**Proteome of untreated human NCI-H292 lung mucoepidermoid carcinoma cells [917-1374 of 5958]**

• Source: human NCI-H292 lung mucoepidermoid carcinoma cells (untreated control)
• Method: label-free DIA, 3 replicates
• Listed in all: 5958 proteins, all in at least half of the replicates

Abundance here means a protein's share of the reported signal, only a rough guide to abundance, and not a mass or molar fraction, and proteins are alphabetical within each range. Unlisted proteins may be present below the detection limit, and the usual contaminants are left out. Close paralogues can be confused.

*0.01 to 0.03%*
Symbol	Accession	Protein name
ABCE1	P61221	ATP-binding cassette sub-family E member 1
ABI1	Q8IZP0	Abl interactor 1
ACAA1	P09110	3-ketoacyl-CoA thiolase, peroxisomal
ACACA	Q13085	Acetyl-CoA carboxylase 1
ACIN1	Q9UKV3	Apoptotic chromatin condensation inducer in the nucleus
ACO2	Q99798	Aconitate hydratase, mitochondrial
ACSF2	Q96CM8	Medium-chain acyl-CoA ligase ACSF2, mitochondrial
ACTL6A	O96019	Actin-like protein 6A
ACTR1A	P61163	Alpha-centractin
ADAR	P55265	Double-stranded RNA-specific adenosine deaminase
ADK	P55263	Adenosine kinase
ADNP	Q9H2P0	Activity-dependent neuroprotector homeobox protein
ADRM1	Q16186	Proteasomal ubiquitin receptor ADRM1
ADSS2	P30520	Adenylosuccinate synthetase isozyme 2
AGK	Q53H12	Acylglycerol kinase, mitochondrial
AGPS	O00116	Alkyldihydroxyacetonephosphate synthase, peroxisomal
AHCYL1/AHCYL2	O43865	S-adenosylhomocysteine hydrolase-like protein 1
AHNAK2	Q8IVF2	Protein AHNAK2
AIFM1	O95831	Apoptosis-inducing factor 1, mitochondrial
AK3	Q9UIJ7	GTP:AMP phosphotransferase AK3, mitochondrial
ALDH18A1	P54886	Delta-1-pyrroline-5-carboxylate synthase
ALDH1B1	P30837	Aldehyde dehydrogenase X, mitochondrial
ALDH2	P05091	Aldehyde dehydrogenase, mitochondrial
ANP32E	Q9BTT0	Acidic leucine-rich nuclear phosphoprotein 32 family member E
AP1B1	Q10567	AP-1 complex subunit beta-1
AP2A1	O95782	AP-2 complex subunit alpha-1
AP3B1	O00203	AP-3 complex subunit beta-1
APMAP	Q9HDC9	Adipocyte plasma membrane-associated protein
ARHGAP21	Q5T5U3	Rho GTPase-activating protein 21
ARL3	P36405	ADP-ribosylation factor-like protein 3
ARL6IP1	Q15041	ADP-ribosylation factor-like protein 6-interacting protein 1
ARPC1A	Q92747	Actin-related protein 2/3 complex subunit 1A
ARPC5L	Q9BPX5	Actin-related protein 2/3 complex subunit 5-like protein
ATAD1	Q8NBU5	Outer mitochondrial transmembrane helix translocase
ATAD2B	Q9ULI0	ATPase family AAA domain-containing protein 2B
ATG5	Q9H1Y0	Autophagy protein 5
ATL3	Q6DD88	Atlastin-3
ATP1B1	P05026	Sodium/potassium-transporting ATPase subunit beta-1
ATP5F1E/ATP5F1EP2	P56381	ATP synthase F(1) complex subunit epsilon, mitochondrial
ATP5PB	P24539	ATP synthase peripheral stalk subunit b, mitochondrial
ATP5PD	O75947	ATP synthase peripheral stalk subunit d, mitochondrial
ATP6V1A	P38606	V-type proton ATPase catalytic subunit A
BAG3	O95817	BAG family molecular chaperone regulator 3
BAG6	P46379	Large proline-rich protein BAG6
BAX	Q07812	Apoptosis regulator BAX
BCAM	P50895	Basal cell adhesion molecule
BCCIP	Q9P287	BRCA2 and CDKN1A-interacting protein
BOP1	Q14137	Ribosome biogenesis protein BOP1
BZW2	Q9Y6E2	eIF5-mimic protein 1
CAB39	Q9Y376	Calcium-binding protein 39
CAMK2G	Q13555	Calcium/calmodulin-dependent protein kinase type II subunit gamma
CAND2/CAND1	O75155	Cullin-associated NEDD8-dissociated protein 2
CARHSP1	Q9Y2V2	Calcium-regulated heat-stable protein 1
CASP1	P29466	Caspase-1
CBX1	P83916	Chromobox protein homolog 1
CBX5	P45973	Chromobox protein homolog 5
CCAR1	Q8IX12	Cell division cycle and apoptosis regulator protein 1
CCAR2	Q8N163	Cell cycle and apoptosis regulator protein 2
CCDC124	Q96CT7	Coiled-coil domain-containing protein 124
CCDC6	Q16204	Coiled-coil domain-containing protein 6
CD59	P13987	CD59 glycoprotein
CD63	P08962	CD63 antigen
CDC5L	Q99459	Cell division cycle 5-like protein
CEP97	Q8IW35	Centrosomal protein of 97 kDa
CEPT1	Q9Y6K0	Choline/ethanolaminephosphotransferase 1
CHCHD3	Q9NX63	MICOS complex subunit MIC19
CHMP1A	Q9HD42	Charged multivesicular body protein 1a
CHMP2A	O43633	Charged multivesicular body protein 2a
CHORDC1	Q9UHD1	Cysteine and histidine-rich domain-containing protein 1
CIAO1	O76071	Probable cytosolic iron-sulfur protein assembly protein CIAO1
CIRBP	Q14011	Cold-inducible RNA-binding protein
CKAP4	Q07065	Cytoskeleton-associated protein 4
CKMT1A	P12532	Creatine kinase U-type, mitochondrial
CLINT1	Q14677	Clathrin interactor 1
CMBL	Q96DG6	Carboxymethylenebutenolidase homolog
CNN3	Q15417	Calponin-3
CNPY2	Q9Y2B0	Protein canopy homolog 2
COPS3	Q9UNS2	COP9 signalosome complex subunit 3
COPZ1	P61923	Coatomer subunit zeta-1
COX5A	P20674	Cytochrome c oxidase subunit 5A, mitochondrial
CRYBG1	Q9Y4K1	Beta/gamma crystallin domain-containing protein 1
CSDE1	O75534	Cold shock domain-containing protein E1
CSK	P41240	Tyrosine-protein kinase CSK
CTBP2	P56545	C-terminal-binding protein 2
CTPS1	P17812	CTP synthase 1
CZIB	Q9NWV4	CXXC motif containing zinc binding protein
DAD1	P61803	Dolichyl-diphosphooligosaccharide--protein glycosyltransferase subunit DAD1
DBN1	Q16643	Drebrin
DDX19A/DDX19B	Q9NUU7	ATP-dependent RNA helicase DDX19A
DDX19B	Q9UMR2	ATP-dependent RNA helicase DDX19B
DDX21	Q9NR30	Nucleolar RNA helicase 2
DDX27	Q96GQ7	Probable ATP-dependent RNA helicase DDX27
DDX46	Q7L014	Probable ATP-dependent RNA helicase DDX46
DERL1	Q9BUN8	Derlin-1
DHX30	Q7L2E3	ATP-dependent RNA helicase DHX30
DIABLO	Q9NR28	Diablo IAP-binding mitochondrial protein
DNAJB11	Q9UBS4	DnaJ homolog subfamily B member 11
DNAJC19	Q96DA6	Mitochondrial import inner membrane translocase subunit TIM14
DNAJC9	Q8WXX5	DnaJ homolog subfamily C member 9
DNPH1	O43598	5-hydroxymethyl-dUMP N-hydrolase
DRAP1	Q14919	Dr1-associated corepressor
DST	Q03001	Dystonin
DTWD1	Q8N5C7	tRNA-uridine aminocarboxypropyltransferase 1
DTYMK	P23919	Thymidylate kinase
DYNC1I2	Q13409	Cytoplasmic dynein 1 intermediate chain 2
DYNC1LI2	O43237	Cytoplasmic dynein 1 light intermediate chain 2
EDC4	Q6P2E9	Enhancer of mRNA-decapping protein 4
EDF1	O60869	Endothelial differentiation-related factor 1
EEF1E1	O43324	Eukaryotic translation elongation factor 1 epsilon-1
EFHD2	Q96C19	EF-hand domain-containing protein D2
EHD2	Q9NZN4	EH domain-containing protein 2
EIF2A	Q9BY44	Eukaryotic translation initiation factor 2A
EIF2AK2	P19525	Interferon-induced, double-stranded RNA-activated protein kinase
EIF3J	O75822	Eukaryotic translation initiation factor 3 subunit J
EIF3L	Q9Y262	Eukaryotic translation initiation factor 3 subunit L
EIF3M	Q7L2H7	Eukaryotic translation initiation factor 3 subunit M
EIF4A2	Q14240	Eukaryotic initiation factor 4A-II
EIF4A3	P38919	Eukaryotic initiation factor 4A-III
EIF4G3	O43432	Eukaryotic translation initiation factor 4 gamma 3
EIF5B	O60841	Eukaryotic translation initiation factor 5B
ELOC	Q15369	Elongin-C
EMD	P50402	Emerin
EMG1	Q92979	Ribosomal RNA small subunit methyltransferase NEP1
ENO2	P09104	Gamma-enolase
EPB41L1	Q9H4G0	Band 4.1-like protein 1
EPCAM	P16422	Epithelial cell adhesion molecule
ERAP1	Q9NZ08	Endoplasmic reticulum aminopeptidase 1
ERCC6L	Q2NKX8	DNA excision repair protein ERCC-6-like
ERMP1	Q7Z2K6	Endoplasmic reticulum metallopeptidase 1
ERO1A	Q96HE7	ERO1-like protein alpha
ERP44	Q9BS26	Endoplasmic reticulum resident protein 44
ESRP1	Q6NXG1	Epithelial splicing regulatory protein 1
ESYT1	Q9BSJ8	Extended synaptotagmin-1
ESYT2	A0FGR8	Extended synaptotagmin-2
EVI5L	Q96CN4	EVI5-like protein
EXOSC3	Q9NQT5	Exosome complex component RRP40
EXPH5	Q8NEV8	Exophilin-5
F3	P13726	Tissue factor
FAF2	Q96CS3	FAS-associated factor 2
FAM120A	Q9NZB2	Constitutive coactivator of PPAR-gamma-like protein 1
FARSB	Q9NSD9	Phenylalanine--tRNA ligase beta subunit
FDPS	P14324	Farnesyl pyrophosphate synthase
FDXR	P22570	NADPH:adrenodoxin oxidoreductase, mitochondrial
FKBP1A	P62942	Peptidyl-prolyl cis-trans isomerase FKBP1A
FKBP8	Q14318	Peptidyl-prolyl cis-trans isomerase FKBP8
FUBP3	Q96I24	Far upstream element-binding protein 3
G3BP2	Q9UN86	Ras GTPase-activating protein-binding protein 2
GAA	P10253	Lysosomal alpha-glucosidase
GBE1	Q04446	1,4-alpha-glucan-branching enzyme
GCLM	P48507	Glutamate--cysteine ligase regulatory subunit
GCN1	Q92616	Stalled ribosome sensor GCN1
GCSH	P23434	Glycine cleavage system H protein, mitochondrial
GDI1	P31150	Rab GDP dissociation inhibitor alpha
GEMIN5	Q8TEQ6	Gem-associated protein 5
GFM1	Q96RP9	Elongation factor G, mitochondrial
GFPT1	Q06210	Glutamine--fructose-6-phosphate aminotransferase [isomerizing] 1
GGCT	O75223	Gamma-glutamylcyclotransferase
GHITM	Q9H3K2	Growth hormone-inducible transmembrane protein
GLG1	Q92896	Golgi apparatus protein 1
GLOD4	Q9HC38	Glyoxalase domain-containing protein 4
GLS	O94925	Glutaminase kidney isoform, mitochondrial
GLUL	P15104	Glutamine synthetase
GNA11	P29992	Guanine nucleotide-binding protein subunit alpha-11
GNL3	Q9BVP2	Guanine nucleotide-binding protein-like 3
GNPNAT1	Q96EK6	Glucosamine 6-phosphate N-acetyltransferase
GOLPH3	Q9H4A6	Golgi phosphoprotein 3
GPD2	P43304	Glycerol-3-phosphate dehydrogenase, mitochondrial
GPX1	P07203	Glutathione peroxidase 1
GRB2	P62993	Growth factor receptor-bound protein 2
GRSF1	Q12849	G-rich sequence factor 1
GSDME	O60443	Gasdermin-E
GSN	P06396	Gelsolin
GYG1	P46976	Glycogenin-1
H1-5	P16401	Histone H1.5
H3-7	Q5TEC6	Histone H3-7
HARS1	P12081	Histidine--tRNA ligase, cytoplasmic
HARS2	P49590	Histidine--tRNA ligase, mitochondrial
HERC4	Q5GLZ8	Probable E3 ubiquitin-protein ligase HERC4
HGS	O14964	Hepatocyte growth factor-regulated tyrosine kinase substrate
HIBADH	P31937	3-hydroxyisobutyrate dehydrogenase, mitochondrial
HINT1	P49773	Adenosine 5'-monophosphoramidase HINT1
HLA-C	P10321	HLA class I histocompatibility antigen, C alpha chain
HNRNPH2	P55795	Heterogeneous nuclear ribonucleoprotein H2
HNRNPUL1	Q9BUJ2	Heterogeneous nuclear ribonucleoprotein U-like protein 1
HSD17B4	P51659	Peroxisomal multifunctional enzyme type 2
HSPA14	Q0VDF9	Heat shock 70 kDa protein 14
HSPA2	P54652	Heat shock-related 70 kDa protein 2
HSPBP1	Q9NZL4	Hsp70-binding protein 1
HSPG2	P98160	Basement membrane-specific heparan sulfate proteoglycan core protein
HTATIP2	Q9BUP3	Protein HTATIP2
HUWE1	Q7Z6Z7	E3 ubiquitin-protein ligase HUWE1
IARS1	P41252	Isoleucine--tRNA ligase, cytoplasmic
IARS2	Q9NSE4	Isoleucine--tRNA ligase, mitochondrial
IDI1	Q13907	Isopentenyl-diphosphate Delta-isomerase 1
IGF1R	P08069	Insulin-like growth factor 1 receptor
IGFBP7	Q16270	Insulin-like growth factor-binding protein 7
ILVBL	A1L0T0	2-hydroxyacyl-CoA lyase 2
INF2	Q27J81	Inverted formin-2
ISOC1	Q96CN7	Isochorismatase domain-containing protein 1
ITPK1	Q13572	Inositol-tetrakisphosphate 1-kinase
KHSRP	Q92945	Far upstream element-binding protein 2
KIF5B	P33176	Kinesin-1 heavy chain
LAD1	O00515	Ladinin-1
LAMP2	P13473	Lysosome-associated membrane glycoprotein 2
LANCL1	O43813	Glutathione S-transferase LANCL1
LANCL2	Q9NS86	LanC-like protein 2
LARP1	Q6PKG0	La-related protein 1
LARS1	Q9P2J5	Leucine--tRNA ligase, cytoplasmic
LIMS1	P48059	LIM and senescent cell antigen-like-containing domain protein 1
LLGL2	Q6P1M3	LLGL scribble cell polarity complex component 2
LMO7	Q8WWI1	LIM domain only protein 7
LONP1	P36776	Lon protease homolog, mitochondrial
LPP	Q93052	Lipoma-preferred partner
LRBA	P50851	Lipopolysaccharide-responsive and beige-like anchor protein
LRRC47	Q8N1G4	Leucine-rich repeat-containing protein 47
LSM3	P62310	U6 snRNA-associated Sm-like protein LSm3
LUZP1	Q86V48	Leucine zipper protein 1
LXN	Q9BS40	Latexin
MANF	P55145	Mesencephalic astrocyte-derived neurotrophic factor
MCM4	P33991	DNA replication licensing factor MCM4
MCM6	Q14566	DNA replication licensing factor MCM6
MCTS1	Q9ULC4	Malignant T-cell-amplified sequence 1
ME2	P23368	NAD-dependent malic enzyme, mitochondrial
MEAK7	Q6P9B6	MTOR-associated protein MEAK7
MLEC	Q14165	Malectin
MOB1B/MOB1A	Q7L9L4	MOB kinase activator 1B
MPDU1	O75352	Mannose-P-dolichol utilization defect 1 protein
MPRIP	Q6WCQ1	Myosin phosphatase Rho-interacting protein
MRPL1	Q9BYD6	Large ribosomal subunit protein uL1m
MRPL11	Q9Y3B7	Large ribosomal subunit protein uL11m
MRPL21	Q7Z2W9	Large ribosomal subunit protein bL21m
MSH2	P43246	DNA mismatch repair protein Msh2
MTREX	P42285	Exosome RNA helicase MTR4
MYG1	Q9HB07	MYG1 exonuclease
MYH10	P35580	Myosin-10
MYH14	Q7Z406	Myosin-14
NAA15	Q9BXJ9	N-alpha-acetyltransferase 15, NatA auxiliary subunit
NAA50	Q9GZZ1	N-alpha-acetyltransferase 50
NAE1	Q13564	NEDD8-activating enzyme E1 regulatory subunit
NANS	Q9NR45	N-acetylneuraminate-9-phosphate synthase
NAPA	P54920	Alpha-soluble NSF attachment protein
NAT10	Q9H0A0	RNA cytidine acetyltransferase
NCEH1	Q6PIU2	Neutral cholesterol ester hydrolase 1
NDUFA13	Q9P0J0	NADH dehydrogenase [ubiquinone] 1 alpha subcomplex subunit 13
NDUFA8	P51970	NADH dehydrogenase [ubiquinone] 1 alpha subcomplex subunit 8
NDUFA9	Q16795	NADH dehydrogenase [ubiquinone] 1 alpha subcomplex subunit 9, mitochondrial
NDUFAF2	Q8N183	NADH dehydrogenase [ubiquinone] 1 alpha subcomplex assembly factor 2
NDUFB3	O43676	NADH dehydrogenase [ubiquinone] 1 beta subcomplex subunit 3
NDUFS1	P28331	NADH-ubiquinone oxidoreductase 75 kDa subunit, mitochondrial
NDUFV1	P49821	NADH dehydrogenase [ubiquinone] flavoprotein 1, mitochondrial
NOMO1/NOMO2	Q15155	BOS complex subunit NOMO1
NOP58	Q9Y2X3	Nucleolar protein 58
NSDHL	Q15738	Sterol-4-alpha-carboxylate 3-dehydrogenase, decarboxylating
NUP93	Q8N1F7	Nuclear pore complex protein Nup93
NUP98	P52948	Nuclear pore complex protein Nup98-Nup96
NXN	Q6DKJ4	Nucleoredoxin
OCIAD1	Q9NX40	OCIA domain-containing protein 1
OSTC	Q9NRP0	Oligosaccharyltransferase complex subunit OSTC
OXSR1	O95747	Serine/threonine-protein kinase OSR1
PABPC4	Q13310	Polyadenylate-binding protein 4
PABPN1	Q86U42	Polyadenylate-binding protein 2
PACSIN3	Q9UKS6	Protein kinase C and casein kinase substrate in neurons protein 3
PAFAH1B1	P43034	Platelet-activating factor acetylhydrolase IB subunit beta
PAK2	Q13177	Serine/threonine-protein kinase PAK 2
PAPSS1	O43252	Bifunctional 3'-phosphoadenosine 5'-phosphosulfate synthase 1
PARP1	P09874	Poly [ADP-ribose] polymerase 1
PAWR	Q96IZ0	PRKC apoptosis WT1 regulator protein
PCBD1	P61457	Pterin-4-alpha-carbinolamine dehydratase
PCNP	Q8WW12	PEST proteolytic signal-containing nuclear protein
PCYOX1	Q9UHG3	Prenylcysteine oxidase 1
PCYT1A	P49585	Choline-phosphate cytidylyltransferase A
PDLIM7	Q9NR12	PDZ and LIM domain protein 7
PFKL	P17858	ATP-dependent 6-phosphofructokinase, liver type
PFKM	P08237	ATP-dependent 6-phosphofructokinase, muscle type
PGAM5	Q96HS1	Serine/threonine-protein phosphatase PGAM5, mitochondrial
PGP	A6NDG6	Glycerol-3-phosphate phosphatase
PIN4	Q9Y237	Peptidyl-prolyl cis-trans isomerase NIMA-interacting 4
PKN2	Q16513	Serine/threonine-protein kinase N2
PKP2	Q99959	Plakophilin-2
PMM2	O15305	Phosphomannomutase 2
PNN	Q9H307	Pinin
POGLUT3	Q7Z4H8	Protein O-glucosyltransferase 3
POLR1C	O15160	DNA-directed RNA polymerases I and III subunit RPAC1
POLR2A	P24928	DNA-directed RNA polymerase II subunit RPB1
PON2	Q15165	Serum paraoxonase/arylesterase 2
PPCS	Q9HAB8	Phosphopantothenate--cysteine ligase
PPID	Q08752	Peptidyl-prolyl cis-trans isomerase D
PPIE	Q9UNP9	Peptidyl-prolyl cis-trans isomerase E
PPIL4	Q8WUA2	Peptidyl-prolyl cis-trans isomerase-like 4
PPP1R12A	O14974	Protein phosphatase 1 regulatory subunit 12A
PPP1R13L	Q8WUF5	RelA-associated inhibitor
PPP1R9B	Q96SB3	Neurabin-2
PPP3CB/PPP3CA	P16298	Serine/threonine-protein phosphatase 2B catalytic subunit beta isoform
PPP5C	P53041	Serine/threonine-protein phosphatase 5
PPT1	P50897	Palmitoyl-protein thioesterase 1
PRKAA1	Q13131	5'-AMP-activated protein kinase catalytic subunit alpha-1
PRKAR2A	P13861	cAMP-dependent protein kinase type II-alpha regulatory subunit
PRPF6	O94906	Pre-mRNA-processing factor 6
PRPF8	Q6P2Q9	Pre-mRNA-processing-splicing factor 8
PRRC2C	Q9Y520	Protein PRRC2C
PSMB3	P49720	Proteasome subunit beta type-3
PSMB7	Q99436	Proteasome subunit beta type-7
PSMB9	P28065	Proteasome subunit beta type-9
PSMD10	O75832	26S proteasome non-ATPase regulatory subunit 10
PSMD8	P48556	26S proteasome non-ATPase regulatory subunit 8
PSMD9	O00233	26S proteasome non-ATPase regulatory subunit 9
PSPH	P78330	Phosphoserine phosphatase
PTBP3	O95758	Polypyrimidine tract-binding protein 3
PTMS	P20962	Parathymosin
PTPA	Q15257	Serine/threonine-protein phosphatase 2A activator
PURA	Q00577	Transcriptional activator protein Pur-alpha
PURB	Q96QR8	Transcriptional regulator protein Pur-beta
PXN	P49023	Paxillin
RAB10	P61026	Ras-related protein Rab-10
RAB11B	Q15907	Ras-related protein Rab-11B
RAB14	P61106	Ras-related protein Rab-14
RAB18	Q9NP72	Ras-related protein Rab-18
RAB2A/RAB2B	P61019	Ras-related protein Rab-2A
RAB5A	P20339	Ras-related protein Rab-5A
RABIF	P47224	Guanine nucleotide exchange factor MSS4
RAD23B	P54727	UV excision repair protein RAD23 homolog B
RAD50	Q92878	DNA repair protein RAD50
RAE1	P78406	mRNA export factor RAE1
RANBP2	P49792	E3 SUMO-protein ligase RanBP2
RAP1GAP2	Q684P5	Rap1 GTPase-activating protein 2
RBM12	Q9NTZ6	RNA-binding protein 12
RBM3	P98179	RNA-binding protein 3
RBM4B/RBM4	Q9BQ04	RNA-binding protein 4B
RBM8A	Q9Y5S9	RNA-binding protein 8A
RBP1	P09455	Retinol-binding protein 1
RCC1	P18754	Regulator of chromosome condensation
RECQL	P46063	ATP-dependent DNA helicase Q1
RELA	Q04206	Transcription factor p65
RFC2	P35250	Replication factor C subunit 2
RIC8A	Q9NPQ8	Chaperone Ric-8A
RO60	P10155	RNA-binding protein RO60
RPA2	P15927	Replication protein A 32 kDa subunit
RPRD1B	Q9NQG5	Regulation of nuclear pre-mRNA domain-containing protein 1B
RRBP1	Q9P2E9	Ribosome-binding protein 1
RSL1D1	O76021	Ribosomal L1 domain-containing protein 1
RTCB	Q9Y3I0	RNA-splicing ligase RtcB homolog
RTN3	O95197	Reticulon-3
RTTN	Q86VV8	Rotatin
SAMHD1	Q9Y3Z3	Deoxynucleoside triphosphate triphosphohydrolase SAMHD1
SAP18	O00422	Histone deacetylase complex subunit SAP18
SAR1A	Q9NR31	Small COPII coat GTPase SAR1A
SARS1	P49591	Serine--tRNA ligase, cytoplasmic
SCCPDH	Q8NBX0	Saccharopine dehydrogenase-like oxidoreductase
SCP2	P22307	Sterol carrier protein 2
SCRN1	Q12765	Secernin-1
SEC22B	O75396	Vesicle-trafficking protein SEC22b
SEC23IP	Q9Y6Y8	SEC23-interacting protein
SEC24C	P53992	Protein transport protein Sec24C
SEC31A	O94979	Protein transport protein Sec31A
SEC61A1	P61619	Protein transport protein Sec61 subunit alpha isoform 1
SEPTIN10	Q9P0V9	Septin-10
SERPINB9	P50453	Serpin B9
SH3BGRL3	Q9H299	SH3 domain-binding glutamic acid-rich-like protein 3
SH3GL1	Q99961	Endophilin-A2
SKP1	P63208	S-phase kinase-associated protein 1
SLC25A13	Q9UJS0	Electrogenic aspartate/glutamate antiporter SLC25A13, mitochondrial
SLC25A24	Q6NUK1	Mitochondrial adenyl nucleotide antiporter SLC25A24
SMAP	O00193	Small acidic protein
SMC1A	Q14683	Structural maintenance of chromosomes protein 1A
SMC3	Q9UQE7	Structural maintenance of chromosomes protein 3
SMC4	Q9NTJ3	Structural maintenance of chromosomes protein 4
SMN1	Q16637	Survival motor neuron protein
SMS	P52788	Spermine synthase
SNRNP200	O75643	U5 small nuclear ribonucleoprotein 200 kDa helicase
SNRNP40	Q96DI7	U5 small nuclear ribonucleoprotein 40 kDa protein
SNRPA	P09012	U1 small nuclear ribonucleoprotein A
SNRPC	P09234	U1 small nuclear ribonucleoprotein C
SNX1	Q13596	Sorting nexin-1
SNX6	Q9UNH7	Sorting nexin-6
SON	P18583	Protein SON
SORD	Q00796	Sorbitol dehydrogenase
SPCS2	Q15005	Signal peptidase complex subunit 2
SPTBN2	O15020	Spectrin beta chain, non-erythrocytic 2
SPTLC1	O15269	Serine palmitoyltransferase 1
SQSTM1	Q13501	Sequestosome-1
SRM	P19623	Spermidine synthase
SRPRA	P08240	Signal recognition particle receptor subunit alpha
SRRT	Q9BXP5	Serrate RNA effector molecule homolog
SRSF11	Q05519	Serine/arginine-rich splicing factor 11
STAU1	O95793	Double-stranded RNA-binding protein Staufen homolog 1
STMN1	P16949	Stathmin
STUB1	Q9UNE7	E3 ubiquitin-protein ligase CHIP
SUCLA2	Q9P2R7	Succinate--CoA ligase [ADP-forming] subunit beta, mitochondrial
SUCLG2	Q96I99	Succinate--CoA ligase [GDP-forming] subunit beta, mitochondrial
TACC2	O95359	Transforming acidic coiled-coil-containing protein 2
TAPBP	O15533	Tapasin
TBRG4	Q969Z0	FAST kinase domain-containing protein 4
TCERG1	O14776	Transcription elongation regulator 1
TCOF1	Q13428	Treacle protein
TECR	Q9NZ01	Very-long-chain enoyl-CoA reductase
TFAM	Q00059	Transcription factor A, mitochondrial
THOC3	Q96J01	THO complex subunit 3
THOP1	P52888	Thimet oligopeptidase
THRAP3	Q9Y2W1	Thyroid hormone receptor-associated protein 3
TIAL1	Q01085	Nucleolysin TIAR
TIMM50	Q3ZCQ8	Mitochondrial import inner membrane translocase subunit TIM50
TJP1	Q07157	Tight junction protein 1
TJP2	Q9UDY2	Tight junction protein 2
TKFC	Q3LXA3	Triokinase/FMN cyclase
TM9SF2	Q99805	Transmembrane 9 superfamily member 2
TMCO1	Q9UM00	Calcium load-activated calcium channel
TMED2	Q15363	Transmembrane emp24 domain-containing protein 2
TMEM131	Q92545	Transmembrane protein 131
TMEM205	Q6UW68	Transmembrane protein 205
TMEM263	Q8WUH6	Transmembrane protein 263
TMEM33	P57088	Transmembrane protein 33
TMT1A	Q9H8H3	Thiol S-methyltransferase TMT1A
TNS4	Q8IZW8	Tensin-4
TOMM22	Q9NS69	Mitochondrial import receptor subunit TOM22 homolog
TOMM70	O94826	Mitochondrial import receptor subunit TOM70
TOP1	P11387	DNA topoisomerase 1
TP53I3	Q53FA7	Quinone oxidoreductase PIG3
TRA2A	Q13595	Transformer-2 protein homolog alpha
TRA2B	P62995	Transformer-2 protein homolog beta
TRMT1	Q9NXH9	tRNA (guanine(26)-N(2))-dimethyltransferase
TSFM	P43897	Elongation factor Ts, mitochondrial
TUBGCP2	Q9BSJ2	Gamma-tubulin complex component 2
TUT4	Q5TAX3	Terminal uridylyltransferase 4
TWF2	Q6IBS0	Twinfilin-2
TXNDC12	O95881	Thioredoxin domain-containing protein 12
UBA3	Q8TBC4	NEDD8-activating enzyme E1 catalytic subunit
UBE2D3/UBE2D2	P61077	Ubiquitin-conjugating enzyme E2 D3
UBE2E1	P51965	Ubiquitin-conjugating enzyme E2 E1
UBE2L3	P68036	Ubiquitin-conjugating enzyme E2 L3
UBE2V1	Q13404	Ubiquitin-conjugating enzyme E2 variant 1
UBFD1	O14562	Ubiquitin domain-containing protein UBFD1
UCHL1	P09936	Ubiquitin carboxyl-terminal hydrolase isozyme L1
UCHL5	Q9Y5K5	Ubiquitin carboxyl-terminal hydrolase isozyme L5
UGGT1	Q9NYU2	UDP-glucose:glycoprotein glucosyltransferase 1
UPF1	Q92900	Regulator of nonsense transcripts 1
UQCRQ	O14949	Cytochrome b-c1 complex subunit 8
USO1	O60763	General vesicular transport factor p115
USP14	P54578	Ubiquitin carboxyl-terminal hydrolase 14
USP47	Q96K76	Ubiquitin carboxyl-terminal hydrolase 47
USP9X	Q93008	Ubiquitin carboxyl-terminal hydrolase 9X
VBP1	P61758	Prefoldin subunit 3
VDAC3	Q9Y277	Non-selective voltage-gated ion channel VDAC3
VPS29	Q9UBQ0	Vacuolar protein sorting-associated protein 29
VPS35	Q96QK1	Vacuolar protein sorting-associated protein 35
VPS4A	Q9UN37	Vacuolar protein sorting-associated protein 4A
WDR12	Q9GZL7	Ribosome biogenesis protein WDR12
WDR36	Q8NI36	WD repeat-containing protein 36
WDR44	Q5JSH3	WD repeat-containing protein 44
WDR5	P61964	WD repeat-containing protein 5
XPNPEP1	Q9NQW7	Xaa-Pro aminopeptidase 1
XPO5	Q9HAV4	Exportin-5
XRCC1	P18887	DNA repair protein XRCC1
YARS2	Q9Y2Z4	Tyrosine--tRNA ligase, mitochondrial
YME1L1	Q96TA2	ATP-dependent zinc metalloprotease YME1L1
ZC3H18	Q86VM9	Zinc finger CCCH domain-containing protein 18
ZMPSTE24	O75844	CAAX prenyl protease 1 homolog
ZNF451	Q9Y4E5	E3 SUMO-protein ligase ZNF451
ZNF706	Q9Y5V0	Zinc finger protein 706